## Sus scrofa PMAP-23, Cathelicidin antimicrobial peptide preproprotein [A0A5G2QDH1]

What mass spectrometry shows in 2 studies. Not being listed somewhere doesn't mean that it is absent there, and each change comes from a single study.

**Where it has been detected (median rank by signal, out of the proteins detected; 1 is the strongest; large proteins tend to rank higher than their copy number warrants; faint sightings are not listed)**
- heart: #120 of 2400 (1 study)
- lung: #1400 of 6100 (1 study)

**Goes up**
- endpoint after lavage and harmful ventilation vs before injury, in lung biopsies of anaesthetised Yorkshire pigs: 7.1x (n=2)